glf (Glucose facilitated diffusion protein), Zymomonas mobilis

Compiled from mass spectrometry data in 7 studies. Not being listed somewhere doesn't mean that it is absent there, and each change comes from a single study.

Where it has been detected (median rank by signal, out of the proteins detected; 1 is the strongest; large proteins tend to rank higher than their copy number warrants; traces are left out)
* cultured cells | rank 360 of 1500 (7 studies, 180 to 450)

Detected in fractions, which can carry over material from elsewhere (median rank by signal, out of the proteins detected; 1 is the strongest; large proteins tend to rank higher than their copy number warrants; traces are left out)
* cultured cells, culture medium | rank 320 of 1200 (1 study)

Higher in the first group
* cell pellets of Zymomonas mobilis ZM4 expressing Caulobacter crescentus glycosyl hydrolase GH3; cellobiose-adapted growth vs glucose growth: 1.6x (n=3)
* cell pellets of Zymomonas mobilis ZM4 expressing Caulobacter crescentus glycosyl hydrolase GH3; sucrose-adapted growth vs glucose growth: 1.7x (n=3)
* extracellular fraction (culture supernatant) of Zymomonas mobilis ZM4 expressing Caulobacter crescentus glycosyl hydrolase GH3; cellobiose-adapted growth vs glucose growth: 3.7x (n=3)
* extracellular fraction (culture supernatant) of Zymomonas mobilis ZM4 expressing Caulobacter crescentus glycosyl hydrolase GH3; sucrose-adapted growth vs glucose growth: 2.6x (n=3)
* Zymomonas mobilis ZM4 cultures grown anaerobically; 100% hydrolysate vs minimal medium: 1.9x (n=3)
* Zymomonas mobilis ZM4 cultures grown anaerobically; 0.1 M isobutanol vs untreated minimal medium: 1.8x (n=4)

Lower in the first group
* Zymomonas mobilis ZM4 cultures in minimal glucose medium; oxygen exposure for 120 min vs anaerobic time zero: 1.6x (n=3)
* Zymomonas mobilis ZM4 cells grown in rich medium with glucose; aerobic vs anaerobic growth, rich medium, growth phase: 1.6x (n=3)
* Zymomonas mobilis ZM4 cells grown in rich medium with glucose; aerobic vs anaerobic growth, rich medium, stationary phase: 1.6x (n=3)